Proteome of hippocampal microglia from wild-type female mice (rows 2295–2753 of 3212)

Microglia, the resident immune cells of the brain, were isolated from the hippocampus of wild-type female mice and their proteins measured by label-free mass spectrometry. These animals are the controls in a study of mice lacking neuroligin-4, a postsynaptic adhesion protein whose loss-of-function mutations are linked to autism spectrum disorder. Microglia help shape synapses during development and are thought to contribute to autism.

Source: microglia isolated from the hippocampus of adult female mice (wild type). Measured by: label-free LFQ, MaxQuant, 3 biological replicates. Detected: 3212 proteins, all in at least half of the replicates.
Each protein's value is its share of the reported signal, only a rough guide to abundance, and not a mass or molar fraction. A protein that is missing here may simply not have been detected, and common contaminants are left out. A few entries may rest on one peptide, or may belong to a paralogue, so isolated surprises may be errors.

GEM-interacting protein (Gmip): 30 ppm; Cell cycle control protein 50A (Tmem30a): 30 ppm; RAC-alpha serine/threonine-protein kinase (Akt1): 30 ppm; Synaptosomal-associated protein 23 (Snap23): 30 ppm; SRA stem-loop-interacting RNA-binding protein, mitochondrial (Slirp): 30 ppm; Reticulon-3 (Rtn3): 30 ppm; NEDD8-activating enzyme E1 regulatory subunit (Nae1): 30 ppm; Polyribonucleotide nucleotidyltransferase 1, mitochondrial (Pnpt1): 30 ppm; Nuclear factor 1 A-type (Nfia): 30 ppm; DDB1- and CUL4-associated factor 7 (Dcaf7): 30 ppm; Ubiquitin-associated protein 2-like (Ubap2l): 30 ppm; Endophilin-A2 (Sh3gl1): 30 ppm; General transcription factor IIF subunit 2 (Gtf2f2): 30 ppm; Homeobox protein cut-like 1 (Cux1): 30 ppm.
Phosphatidylinositol 3-kinase regulatory subunit alpha (Pik3r1): 30 ppm; Serine/threonine-protein phosphatase 4 catalytic subunit (Ppp4c): 30 ppm; Saccharopine dehydrogenase-like oxidoreductase (Sccpdh): 30 ppm; Signal transducer and activator of transcription 5B (Stat5b/Stat5a): 30 ppm; Mitochondrial antiviral-signaling protein (Mavs): 30 ppm; Xaa-Pro aminopeptidase 3 (Xpnpep3): 30 ppm; Mitochondrial glutamate carrier 1 (Slc25a22): 30 ppm; Small ribosomal subunit protein uS12 (Rps23): 29 ppm; 5-formyltetrahydrofolate cyclo-ligase (Mthfsl): 29 ppm; GDP-L-fucose synthase (Gfus): 29 ppm; Cation-independent mannose-6-phosphate receptor (Igf2r): 29 ppm; ATP-dependent RNA helicase DDX3Y (Ddx3y): 29 ppm; Cytoplasmic dynein 1 light intermediate chain 2 (Dync1li2): 29 ppm; COMM domain-containing protein 4 (Commd4): 29 ppm.
Carbonic anhydrase 14 (Ca14): 29 ppm; Phosphoinositide 3-kinase adapter protein 1 (Pik3ap1): 29 ppm; Aldehyde dehydrogenase 1A1 (Aldh1a1): 29 ppm; Ras GTPase-activating protein 1 (Rasa1): 29 ppm; Syntaxin-binding protein 5 (Stxbp5): 29 ppm; Ribosome-recycling factor, mitochondrial (Mrrf): 29 ppm; Ubiquitin-like-conjugating enzyme ATG3 (Atg3): 29 ppm; SNARE-associated protein Snapin (Snapin): 29 ppm; Eukaryotic translation elongation factor 1 epsilon-1 (Eef1e1): 29 ppm; Serine/threonine-protein kinase WNK1 (Wnk1): 29 ppm; Dynein light chain Tctex-type 3 (Dynlt3): 29 ppm; Antigen peptide transporter 2 (Tap2): 29 ppm; Zyxin (Zyx): 28 ppm; Ubiquitin carboxyl-terminal hydrolase 15 (Usp15): 28 ppm.
Serine/threonine-protein phosphatase CPPED1 (Cpped1): 28 ppm; Disks large homolog 3 (Dlg3): 28 ppm; Anamorsin (Ciapin1): 28 ppm; Protein-tyrosine kinase 2-beta (Ptk2b): 28 ppm; Nipped-B-like protein (Nipbl): 28 ppm; Dehydrogenase/reductase SDR family member 7 (Dhrs7): 28 ppm; PC4 and SFRS1-interacting protein (Psip1): 28 ppm; MICOS complex subunit Mic26 (Apoo): 28 ppm; Lymphocyte antigen 86 (Ly86): 28 ppm; Exocyst complex component 5 (Exoc5): 28 ppm; Bifunctional epoxide hydrolase 2 (Ephx2): 28 ppm; Glycogen phosphorylase, liver form (Pygl): 28 ppm; Protein O-glucosyltransferase 3 (Poglut3): 28 ppm; Ran-specific GTPase-activating protein (Ranbp1): 28 ppm.
RNA 3'-terminal phosphate cyclase (RtcA): 28 ppm; Ubiquitin-like protein ISG15 (Isg15): 28 ppm; Diphosphoinositol polyphosphate phosphohydrolase 1 (Nudt3): 28 ppm; Xanthine dehydrogenase/oxidase (Xdh): 28 ppm; Protein O-GlcNAcase (Oga): 28 ppm; Calcium-regulated heat stable protein 1 (Carhsp1): 28 ppm; DNA-directed RNA polymerase II subunit RPB7 (Polr2g): 28 ppm; Formin-binding protein 1-like (Fnbp1l): 28 ppm; Amyloid-beta precursor protein (App): 28 ppm; Transmembrane 9 superfamily member 4 (Tm9sf4): 28 ppm; Serine/threonine-protein phosphatase 4 regulatory subunit 3A (Ppp4r3a/Ppp4r3b): 28 ppm; Nuclear transcription factor Y subunit beta (Nfyb): 28 ppm; NADH-ubiquinone oxidoreductase chain 5 (Mtnd5): 28 ppm; Set1/Ash2 histone methyltransferase complex subunit ASH2 (Ash2l): 27 ppm.
Sterol O-acyltransferase 1 (Soat1): 27 ppm; ADP-dependent glucokinase (Adpgk): 27 ppm; Rab proteins geranylgeranyltransferase component A 1 (Chm): 27 ppm; TRAF-interacting protein with FHA domain-containing protein A (Tifa): 27 ppm; Cyclin-dependent kinase 11B (Cdk11b): 27 ppm; Protein odr-4 homolog (Odr4): 27 ppm; GA-binding protein alpha chain (Gabpa): 27 ppm; Peroxisomal N(1)-acetyl-spermine/spermidine oxidase (Paox): 27 ppm; Retinol dehydrogenase 14 (Rdh14): 27 ppm; Alkaline phosphatase, tissue-nonspecific isozyme (Alpl): 27 ppm; Persulfide dioxygenase ETHE1, mitochondrial (Ethe1): 27 ppm; Zinc finger protein 185 (Znf185): 27 ppm; Emerin (Emd): 27 ppm; Long-chain-fatty-acid--CoA ligase 5 (Acsl5): 27 ppm.
Coiled-coil domain-containing protein 6 (Ccdc6): 27 ppm; Dr1-associated corepressor (Drap1): 27 ppm; RNA helicase aquarius (Aqr): 27 ppm; Vacuolar protein sorting-associated protein 41 homolog (Vps41): 27 ppm; Stabilin-1 (Stab1): 27 ppm; BMP-2-inducible protein kinase (Bmp2k): 27 ppm; Myosin phosphatase Rho-interacting protein (Mprip): 27 ppm; Remodeling and spacing factor 1 (Rsf1): 27 ppm; Carbonic anhydrase 12 (Ca12): 27 ppm; F-box only protein 22 (Fbxo22): 27 ppm; cGMP-dependent 3',5'-cyclic phosphodiesterase (Pde2a): 27 ppm; Peptidyl-prolyl cis-trans isomerase FKBP9 (Fkbp9): 27 ppm; Delta-1-pyrroline-5-carboxylate synthase (Aldh18a1): 27 ppm; 5-oxoprolinase (Oplah): 26 ppm.
YTH domain-containing family protein 2 (Ythdf2): 26 ppm; Rho GTPase activating protein 4 (Arhgap4): 26 ppm; Exocyst complex component 7 (Exoc7): 26 ppm; WW domain-binding protein 11 (Wbp11): 26 ppm; Aldehyde dehydrogenase family 16 member A1 (Aldh16a1): 26 ppm; Mitochondrial pyruvate carrier 2 (Mpc2): 26 ppm; [Pyruvate dehydrogenase (acetyl-transferring)] kinase isozyme 2, mitochondrial (Pdk2): 26 ppm; Glutaredoxin-related protein 5, mitochondrial (Glrx5): 26 ppm; AP-3 complex subunit mu-2 (Ap3m2): 26 ppm; Protein FAM98A (Fam98a): 26 ppm; RNA-binding protein 7 (Rbm7): 26 ppm; Mitochondrial peptide methionine sulfoxide reductase (Msra): 26 ppm; E3 ubiquitin-protein ligase BRE1A (Rnf20): 26 ppm; Macrosialin (Cd68): 26 ppm.
Symplekin (Sympk): 26 ppm; Thyroid hormone receptor interactor 11 (Trip11): 26 ppm; Interferon-inducible double-stranded RNA-dependent protein kinase activator A (Prkra): 26 ppm; MAGUK p55 subfamily member 2 (Mpp2): 26 ppm; Choline-phosphate cytidylyltransferase A (Pcyt1a): 26 ppm; E3 ubiquitin-protein ligase CBL (Cbl): 26 ppm; Actin-histidine N-methyltransferase (Setd3): 26 ppm; Receptor-type tyrosine-protein phosphatase epsilon (Ptpre): 26 ppm; Splicing factor 3B subunit 5 (Sf3b5): 26 ppm; Cytosolic acyl coenzyme A thioester hydrolase (Acot7): 26 ppm; Interferon regulatory factor 8 (Irf8): 26 ppm; Negative elongation factor B (Nelfb): 26 ppm; Lipid droplet-regulating VLDL assembly factor AUP1 (Aup1): 26 ppm; Dual specificity mitogen-activated protein kinase kinase 2 (Map2k2): 26 ppm.
Zinc finger protein ZPR1 (Zpr1): 26 ppm; Phosphatidylinositol 5-phosphate 4-kinase type-2 gamma (Pip4k2c): 26 ppm; Bcl-2-like protein 13 (Bcl2l13): 26 ppm; GDH/6PGL endoplasmic bifunctional protein (H6pd): 26 ppm; Eukaryotic translation initiation factor 4 gamma 3 (Eif4g3): 25 ppm; Signal transducer and transcription activator 6 (Stat6): 25 ppm; EARP and GARP complex-interacting protein 1 (Eipr1): 25 ppm; Influenza virus NS1A-binding protein homolog (Ivns1abp): 25 ppm; Torsin-1B (Tor1b): 25 ppm; Rab GTPase-binding effector protein 1 (Rabep1): 25 ppm; BAG family molecular chaperone regulator 3 (Bag3): 25 ppm; DNA repair protein SWI5 homolog (Swi5): 25 ppm; Iron-sulfur cluster assembly enzyme ISCU (Iscu): 25 ppm; Coiled-coil domain-containing protein 141 (Ccdc141): 25 ppm.
Acyl-CoA-binding domain-containing protein 5 (Acbd5): 25 ppm; Guanine nucleotide-binding protein subunit alpha-11 (Gna11): 25 ppm; Rab11 family-interacting protein 5 (Rab11fip5): 25 ppm; Thioredoxin-related transmembrane protein 4 (Tmx4): 25 ppm; Ras-related protein Rab-31 (Rab31): 25 ppm; Prenylcysteine oxidase 1-like (Pcyox1l): 25 ppm; HEAT repeat-containing protein 5A (Heatr5a): 25 ppm; Protoporphyrinogen oxidase (Ppox): 25 ppm; Ectonucleotide pyrophosphatase/phosphodiesterase family member 5 (Enpp5): 25 ppm; Uridine-cytidine kinase 1 (Uck1): 25 ppm; Integrin-linked kinase-associated serine/threonine phosphatase 2C (Ilkap): 25 ppm; Tubulin gamma-1 chain (Tubg1/Tubg2): 25 ppm; Stomatin (Stom): 25 ppm; ATPase family AAA domain-containing protein 3A (Atad3a): 25 ppm.
Nucleolar protein 16 (Nop16): 25 ppm; Striatin-3 (Strn3): 25 ppm; Disks large-associated protein 4 (Dlgap4): 25 ppm; Regulation of nuclear pre-mRNA domain-containing protein 1A (Rprd1a): 25 ppm; Thioredoxin-like protein 4A (Txnl4a): 25 ppm; Alpha-ketoglutarate-dependent dioxygenase FTO (Fto): 24 ppm; Serine/threonine-protein kinase PRP4 homolog (Prp4k): 24 ppm; General transcription factor 3C polypeptide 4 (Gtf3c4): 24 ppm; High affinity immunoglobulin gamma Fc receptor I (Fcgr1): 24 ppm; RNA-binding protein 12 (Rbm12): 24 ppm; Density-regulated protein (Denr): 24 ppm; Uridine diphosphate glucose pyrophosphatase NUDT14 (Nudt14): 24 ppm; WD repeat domain phosphoinositide-interacting protein 3 (Wdr45b): 24 ppm; Protein FAM3C (Fam3c): 24 ppm.
Proto-oncogene tyrosine-protein kinase Src (Src): 24 ppm; Parathymosin (Ptms): 24 ppm; StAR-related lipid transfer protein 3 (Stard3): 24 ppm; Oxidation resistance protein 1 (Oxr1): 24 ppm; Vacuolar protein sorting-associated protein 37C (Vps37c): 24 ppm; GTP-binding protein Rheb (Rheb): 24 ppm; UDP-glucose 6-dehydrogenase (Ugdh): 24 ppm; Diacylglycerol lipase-beta (Daglb): 24 ppm; Lactadherin (Mfge8): 24 ppm; Large proline-rich protein BAG6 (Bag6): 24 ppm; Synaptojanin-2-binding protein (Synj2bp): 24 ppm; NADH-ubiquinone oxidoreductase chain 4 (Mtnd4): 24 ppm; Collagen alpha-1(VI) chain (Col6a1): 24 ppm; ER membrane protein complex subunit 3 (Emc3): 24 ppm.
Golgi reassembly-stacking protein 2 (Gorasp2): 24 ppm; DnaJ homolog subfamily C member 9 (Dnajc9): 24 ppm; OCIA domain-containing protein 2 (Ociad2): 24 ppm; WD repeat-containing protein 18 (Wdr18): 23 ppm; Alpha-crystallin B chain (Cryab): 23 ppm; SCY1-like protein 2 (Scyl2): 23 ppm; TBC1 domain family member 5 (Tbc1d5): 23 ppm; Glucosamine 6-phosphate N-acetyltransferase (Gnpnat1): 23 ppm; Pyridoxal-dependent decarboxylase domain-containing protein 1 (Pdxdc1): 23 ppm; Dolichyl-diphosphooligosaccharide--protein glycosyltransferase subunit STT3B (Stt3b): 23 ppm; Adhesion G protein-coupled receptor E1 (Adgre1): 23 ppm; Golgin subfamily A member 3 (Golga3): 23 ppm; tRNA (uracil-5-)-methyltransferase homolog A (Trmt2a): 23 ppm; NADH-cytochrome b5 reductase 1 (Cyb5r1): 23 ppm.
Serine/threonine-protein phosphatase 6 regulatory subunit 3 (Ppp6r3): 23 ppm; Bis(5'-adenosyl)-triphosphatase (Fhit): 23 ppm; Rho-related GTP-binding protein RhoB (Rhob): 23 ppm; Visinin-like protein 1 (Vsnl1): 23 ppm; Glutathione synthetase (Gss): 23 ppm; Dipeptidyl peptidase 9 (Dpp9): 23 ppm; C-Jun-amino-terminal kinase-interacting protein 4 (Spag9): 23 ppm; Splicing regulatory glutamine/lysine-rich protein 1 (Srek1): 23 ppm; CWF19-like protein 1 (Cwf19l1): 23 ppm; Ribose-phosphate pyrophosphokinase 1 (Prps1): 23 ppm; Gamma-interferon-inducible lysosomal thiol reductase (Ifi30): 22 ppm; GRIP and coiled-coil domain-containing protein 2 (Gcc2): 22 ppm; ARF GTPase-activating protein GIT1 (Git1): 22 ppm; Rho GTPase-activating protein 22 (Arhgap22): 22 ppm.
Interferon-induced very large GTPase 1 (Gvin1): 22 ppm; TBC1 domain family member 15 (Tbc1d15): 22 ppm; Protein mono-ADP-ribosyltransferase PARP3 (Parp3): 22 ppm; Protein VAC14 homolog (Vac14): 22 ppm; E3 ubiquitin-protein ligase NEDD4 (Nedd4): 22 ppm; BRISC complex subunit Abraxas 2 (Abraxas2): 22 ppm; UBX domain-containing protein 4 (Ubxn4): 22 ppm; Inositol 1,4,5-trisphosphate-gated calcium channel ITPR3 (Itpr3): 22 ppm; Huntingtin-interacting protein 1-related protein (Hip1r): 22 ppm; Lipid droplet-associated hydrolase (Ldah): 22 ppm; Fumarylacetoacetase (Fah): 22 ppm; Peptidyl-prolyl cis-trans isomerase NIMA-interacting 4 (Pin4): 22 ppm; Endophilin-B2 (Sh3glb2): 22 ppm; Nicotinate phosphoribosyltransferase (Naprt): 22 ppm.
Protein scribble homolog (Scrib): 22 ppm; V-type proton ATPase subunit D (Atp6v1d): 22 ppm; Charged multivesicular body protein 7 (Chmp7): 22 ppm; ERI1 exoribonuclease 3 (Eri3): 22 ppm; SNW domain-containing protein 1 (Snw1): 22 ppm; Acireductone dioxygenase (Adi1): 22 ppm; Protein phosphatase 1 regulatory subunit 12C (Ppp1r12c): 22 ppm; ATP-binding cassette sub-family F member 2 (Abcf2): 22 ppm; Drebrin (Dbn1): 22 ppm; Vacuolar ATPase assembly protein VMA22 (Vma22): 22 ppm; Exocyst complex component 3 (Exoc3): 22 ppm; Transcriptional repressor CTCF (Ctcf): 22 ppm; Activity-dependent neuroprotector homeobox protein (Adnp): 22 ppm; Heparan N-sulfatase (Sgsh): 22 ppm.
AP-3 complex subunit sigma-1 (Ap3s1): 21 ppm; NEDD8 ultimate buster 1 (Nub1): 21 ppm; FERM domain-containing protein 4A (Frmd4a): 21 ppm; Serine/threonine-protein kinase MARK2 (Mark2): 21 ppm; Guanine nucleotide-binding protein G(I)/G(S)/G(O) subunit gamma-12 (Gng12): 21 ppm; Armadillo repeat-containing protein 10 (Armc10): 21 ppm; Solute carrier family 4 (anion exchanger), member 1, adaptor protein (Slc4a1ap): 21 ppm; Docking protein 1 (Dok1): 21 ppm; Cell division cycle protein 16 homolog (Cdc16): 21 ppm; GDP-fucose protein O-fucosyltransferase 1 (Pofut1): 21 ppm; Biogenesis of lysosome-related organelles complex 1 subunit 1 (Bloc1s1): 21 ppm; Nuclear transcription factor Y subunit gamma (Nfyc): 21 ppm; Pre-rRNA-processing protein TSR1 homolog (Tsr1): 21 ppm; Mitochondrial calcium uniporter regulator 1 (Mcur1): 21 ppm.
Putative hydrolase DDAH2 (Ddah2): 21 ppm; Ubiquitin carboxyl-terminal hydrolase 8 (Usp8): 21 ppm; GTP-binding protein 4 (Gtpbp4): 21 ppm; Cingulin (Cgn): 21 ppm; 2-hydroxyacyl-CoA lyase 1 (Hacl1): 21 ppm; Oxygen-dependent coproporphyrinogen-III oxidase, mitochondrial (Cpox): 21 ppm; Alpha-parvin (Parva): 21 ppm; CDGSH iron-sulfur domain-containing protein 2 (Cisd2): 21 ppm; Exosome complex component MTR3 (Exosc6): 21 ppm; Plasma alpha-L-fucosidase (Fuca2): 21 ppm; Peripheral plasma membrane protein CASK (Cask): 21 ppm; Deoxyribonuclease TATDN1 (Tatdn1): 21 ppm; Biotinidase (Btd): 21 ppm; Transducin beta-like protein 2 (Tbl2): 21 ppm.
Histidine--tRNA ligase, mitochondrial (Hars2): 21 ppm; ADP-ribosylation factor-like protein 2 (Arl2): 20 ppm; Signal peptidase complex subunit 2 (Spcs2): 20 ppm; Protein transport protein Sec61 subunit alpha isoform 1 (Sec61a1): 20 ppm; Alpha-ketoglutarate-dependent dioxygenase alkB homolog 3 (Alkbh3): 20 ppm; IgG receptor FcRn large subunit p51 (Fcgrt): 20 ppm; D-aminoacyl-tRNA deacylase 1 (Dtd1): 20 ppm; Very-long-chain (3R)-3-hydroxyacyl-CoA dehydratase 3 (Hacd3): 20 ppm; Adaptin ear-binding coat-associated protein 2 (Necap2): 20 ppm; Guanylate kinase (Guk1): 20 ppm; Nuclear respiratory factor 1 (Nrf1): 20 ppm; Kinesin light chain 4 (Klc4): 20 ppm; RNA-binding protein FXR2 (Fxr2): 20 ppm; 28S rRNA (cytosine-C(5))-methyltransferase (Nop2): 20 ppm.
Charged multivesicular body protein 3 (Chmp3): 20 ppm; Pre-mRNA-splicing regulator WTAP (Wtap): 20 ppm; Beta-parvin (Parvb): 20 ppm; Tropomodulin-1 (Tmod1): 20 ppm; STE20-like serine/threonine-protein kinase (Slk): 20 ppm; Protein unc-45 homolog A (Unc45a): 20 ppm; Exosome complex exonuclease RRP42 (Exosc7): 20 ppm; PEST proteolytic signal-containing nuclear protein (Pcnp): 20 ppm; U4/U6.U5 tri-snRNP-associated protein 1 (Sart1): 20 ppm; Septin-5 (Septin5): 20 ppm; Ankycorbin (Rai14): 20 ppm; Eukaryotic translation initiation factor 2 subunit 2 (Eif2s2): 20 ppm; NADH dehydrogenase [ubiquinone] 1 beta subcomplex subunit 1 (Ndufb1): 20 ppm; U4/U6 small nuclear ribonucleoprotein Prp3 (Prpf3): 20 ppm.
Thiamine pyrophosphokinase 1 (Tpk1): 20 ppm; TBC1 domain family member 17 (Tbc1d17): 20 ppm; Vacuolar protein sorting-associated protein 53 homolog (Vps53): 20 ppm; General transcription factor IIF subunit 1 (Gtf2f1): 20 ppm; 17S U2 SnRNP complex component HTATSF1 (Htatsf1): 20 ppm; Ribosomal protein S6 kinase alpha-5 (Rps6ka5): 20 ppm; BolA-like protein 3 (Bola3): 20 ppm; OCIA domain-containing protein 1 (Ociad1): 20 ppm; RNA-binding protein 14 (Gm21992): 20 ppm; THO complex subunit 6 homolog (Thoc6): 20 ppm; Cyclic AMP-responsive element-binding protein 1 (Creb1/Crem): 20 ppm; WASH complex subunit 2 (Washc2): 20 ppm; Protein LSM12 (Lsm12): 20 ppm; Vacuolar-sorting protein SNF8 (Snf8): 20 ppm.
3-oxoacyl-[acyl-carrier-protein] synthase, mitochondrial (Oxsm): 19 ppm; Core histone macro-H2A.2 (Macroh2a2): 19 ppm; BRCA2 and CDKN1A-interacting protein (Bccip): 19 ppm; Histone PARylation factor 1 (Hpf1): 19 ppm; Heat shock 70 kDa protein 12A (Hspa12a): 19 ppm; Acetyl-CoA acetyltransferase, cytosolic (Acat2): 19 ppm; Oxysterol-binding protein-related protein 11 (Osbpl11): 19 ppm; Ubiquitin carboxyl-terminal hydrolase isozyme L1 (Uchl1): 19 ppm; Ubiquitin carboxyl-terminal hydrolase 4 (Usp4): 19 ppm; EKC/KEOPS complex subunit Tprkb (Tprkb): 19 ppm; Large ribosomal subunit protein mL46 (Mrpl46): 19 ppm; Protein 4.1 (Epb41): 19 ppm; MMS19 nucleotide excision repair protein homolog (Mms19): 19 ppm; Kynurenine--oxoglutarate transaminase 3 (Kyat3): 19 ppm.
Src substrate cortactin (Cttn): 19 ppm; Stromal interaction molecule 2 (Stim2): 19 ppm; ADP-ribosylation factor 2 (Arf2): 19 ppm; LIM zinc-binding domain-containing Nebulette (Nebl): 19 ppm; Tubulin polymerization-promoting protein family member 3 (Tppp3): 19 ppm; Protein kinase C gamma type (Prkcg): 19 ppm; Pre-B-cell leukemia transcription factor-interacting protein 1 (Pbxip1): 19 ppm; Ras-related protein Rab-12 (Rab12): 19 ppm; Kinesin-like protein KIF2A (Kif2a): 19 ppm; FAD-linked sulfhydryl oxidase ALR (Gfer): 19 ppm; Ankyrin repeat domain-containing protein 13A (Ankrd13a): 19 ppm; L-fucose kinase (Fcsk): 19 ppm; Dedicator of cytokinesis protein 11 (Dock11): 19 ppm; Ubiquitin-associated and SH3 domain-containing protein B (Ubash3b): 19 ppm.
ATP-dependent zinc metalloprotease YME1L1 (Yme1l1): 19 ppm; Caveolin-1 (Cav1): 18 ppm; Rab GTPase-activating protein 1 (Rabgap1): 18 ppm; Kinesin-like protein KIF3B (Kif3b): 18 ppm; UMP-CMP kinase 2, mitochondrial (Cmpk2): 18 ppm; Syntenin-1 (Sdcbp): 18 ppm; Syntaxin-8 (Stx8): 18 ppm; Protein phosphatase methylesterase 1 (Ppme1): 18 ppm; Reticulocalbin-1 (Rcn1): 18 ppm; Methyltransferase-like 26 (Mettl26): 18 ppm; Sorting nexin-4 (Snx4): 18 ppm; Protein arginine N-methyltransferase 5 (Prmt5): 18 ppm; NFU1 iron-sulfur cluster scaffold homolog, mitochondrial (Nfu1): 18 ppm; tRNA-dihydrouridine(47) synthase [NAD(P)(+)]-like (Dus3l): 18 ppm.
Golgin subfamily A member 4 (Golga4): 18 ppm; Procollagen-lysine,2-oxoglutarate 5-dioxygenase 1 (Plod1): 18 ppm; Haloacid dehalogenase-like hydrolase domain-containing protein 3 (Hdhd3): 18 ppm; Sp110 nuclear body protein (Sp110): 18 ppm; Gamma-aminobutyric acid receptor-associated protein-like 2 (Gabarapl2): 18 ppm; Heat shock 70 kDa protein 13 (Hspa13): 18 ppm; Ribosome biogenesis protein WDR12 (Wdr12): 18 ppm; F-box-like/WD repeat-containing protein TBL1XR1 (Tbl1xr1): 18 ppm; Centrosomal protein of 170 kDa (Cep170): 18 ppm; Fractalkine (Cx3cl1): 18 ppm; Solute carrier organic anion transporter family member 1C1 (Slco1c1): 18 ppm; Malonyl-CoA decarboxylase, mitochondrial (Mlycd): 18 ppm; Engulfment and cell motility protein 2 (Elmo2): 18 ppm; Sphingomyelin phosphodiesterase 4 (Smpd4): 18 ppm.
Autophagy protein 5 (Atg5): 18 ppm; Charged multivesicular body protein 1a (Chmp1a): 18 ppm; Erbin (Erbin): 18 ppm; POU domain, class 2, transcription factor 1 (Pou2f1): 18 ppm; Motile sperm domain-containing protein 2 (Mospd2): 18 ppm; Septin-6 (Septin6): 18 ppm; Hormone-sensitive lipase (Lipe): 18 ppm; IST1 homolog (Ist1): 18 ppm; Ras-interacting protein 1 (Rasip1): 18 ppm; Transmembrane protein 43 (Tmem43): 18 ppm; Single-stranded DNA-binding protein 2 (Ssbp2/Ssbp3): 18 ppm; Glutathione S-transferase Mu 7 (Gstm7): 18 ppm; V-type proton ATPase subunit S1 (Atp6ap1): 18 ppm; Desmoplakin (Dsp): 18 ppm.
Arf-GAP with Rho-GAP domain, ANK repeat and PH domain-containing protein 3 (Arap3): 18 ppm; Double-stranded RNA-binding protein Staufen homolog 1 (Stau1): 18 ppm; Glycogen synthase kinase-3 alpha (Gsk3a): 18 ppm; Tuftelin-interacting protein 11 (Tfip11): 18 ppm; Tumor protein p63-regulated gene 1-like protein (Tprg1l): 18 ppm; 26S proteasome non-ATPase regulatory subunit 10 (Psmd10): 18 ppm; Scaffold attachment factor B2 (Safb2): 17 ppm; CD81 antigen (Cd81): 17 ppm; DnaJ homolog subfamily C member 10 (Dnajc10): 17 ppm; Calcineurin B homologous protein 1 (Chp1): 17 ppm; Nuclear autoantigenic sperm protein (Nasp): 17 ppm; Aminoacyl tRNA synthase complex-interacting multifunctional protein 2 (Aimp2): 17 ppm; Ribosome biogenesis protein BRX1 homolog (Brix1): 17 ppm; DnaJ homolog subfamily C member 2 (Dnajc2): 17 ppm.
Peptidyl-prolyl cis-trans isomerase NIMA-interacting 1 (Pin1): 17 ppm; NIF3-like protein 1 (Nif3l1): 17 ppm; RAS protein activator like-3 (Rasal3): 17 ppm; Developmentally-regulated GTP-binding protein 2 (Drg2): 17 ppm; Cytochrome b-245 chaperone 1 (Cybc1): 17 ppm; FAS-associated factor 1 (Faf1): 17 ppm; Ras-related protein Rap-2c (Rap2c): 17 ppm; Ribose-5-phosphate isomerase (Rpia): 17 ppm; Monocarboxylate transporter 8 (Slc16a2): 17 ppm; Zinc finger CCCH domain-containing protein 4 (Zc3h4): 17 ppm; Cyclin-Y (Ccny): 17 ppm; Glucose-induced degradation protein 8 homolog (Gid8): 17 ppm; Catenin alpha-2 (Ctnna2): 17 ppm; Protein mono-ADP-ribosyltransferase PARP9 (Parp9): 17 ppm.
Integrator complex subunit 3 (Ints3): 17 ppm; Regulation of nuclear pre-mRNA domain-containing protein 2 (Rprd2): 17 ppm; Protein kinase C and casein kinase II substrate protein 3 (Pacsin3): 17 ppm; BolA-like protein 1 (Bola1): 17 ppm; Pleiotropic regulator 1 (Plrg1): 17 ppm; N-alpha-acetyltransferase 10 (Naa10/Naa11): 17 ppm; Ubiquitin carboxyl-terminal hydrolase 47 (Usp47): 17 ppm; Guanine nucleotide-exchange factor SEC12 (Preb): 17 ppm; Anion exchange protein (Slc4a7): 17 ppm; Multivesicular body subunit 12B (Mvb12b): 17 ppm; Protein sel-1 homolog 1 (Sel1l): 17 ppm; tRNA (guanine(6)-N(2))-methyltransferase THUMP3 (Thumpd3): 17 ppm; Low affinity immunoglobulin gamma Fc region receptor II (Fcgr2): 17 ppm; Anoctamin-10 (Ano10): 17 ppm.
Calcium-transporting ATPase type 2C member 1 (Atp2c1): 17 ppm; Zinc finger, MYND-type containing 8 (Zmynd8): 17 ppm; SWI/SNF-related matrix-associated actin-dependent regulator of chromatin subfamily D member 1 (Smarcd1): 17 ppm; Isopentenyl-diphosphate Delta-isomerase 1 (Idi1): 17 ppm; Bromodomain-containing protein 3 (Brd3): 17 ppm; Polypeptide N-acetylgalactosaminyltransferase 1 (Galnt1): 17 ppm; Guanidinoacetate N-methyltransferase (Gamt): 16 ppm; Signal recognition particle receptor subunit alpha (Srpra): 16 ppm; Nesprin-2 (Syne2): 16 ppm; RNA polymerase-associated protein LEO1 (Leo1): 16 ppm; Golgi-resident adenosine 3',5'-bisphosphate 3'-phosphatase (Bpnt2): 16 ppm; Actin nucleation-promoting factor WAS (Was): 16 ppm; N-acetyltaurine hydrolase (Pter): 16 ppm; Striatin (Strn): 16 ppm.
MICOS complex subunit Mic27 (Apool): 16 ppm; Translocation protein SEC62 (Sec62): 16 ppm; Tudor domain-containing protein 7 (Tdrd7): 16 ppm; Solute carrier family 23 member 2 (Slc23a2): 16 ppm; General transcription factor IIIC, polypeptide 3 (Gtf3c3): 16 ppm; RalBP1-associated Eps domain-containing protein 1 (Reps1): 16 ppm; TP53-regulated inhibitor of apoptosis 1 (Triap1): 16 ppm; Serine/threonine-protein phosphatase 6 regulatory subunit 1 (Ppp6r1): 16 ppm; Protein phosphatase 1B (Ppm1b): 16 ppm; Methylosome subunit pICln (Clns1a): 16 ppm; WD repeat-containing protein 13 (Wdr13): 16 ppm; RNA-binding protein 27 (Rbm27): 16 ppm; Nidogen-2 (Nid2): 16 ppm; Holocytochrome c-type synthase (Hccs): 16 ppm.
NADH dehydrogenase [ubiquinone] 1 alpha subcomplex subunit 11 (Ndufa11): 16 ppm; Band 4.1-like protein 3 (Epb41l3): 16 ppm; Trafficking protein particle complex subunit 2 (Trappc2): 16 ppm; Protein adenylyltransferase SelO, mitochondrial (Selenoo): 16 ppm; NudC domain-containing protein 2 (Nudcd2): 16 ppm; Integrin alpha-3 (Itga3): 16 ppm; Sialate O-acetylesterase (Siae): 16 ppm; Integrator complex subunit 14 (Ints14): 16 ppm; Synaptosomal-associated protein 47 (Snap47): 16 ppm; Synaptosomal-associated protein 25 (Snap25): 16 ppm; Flotillin-2 (Flot2): 16 ppm.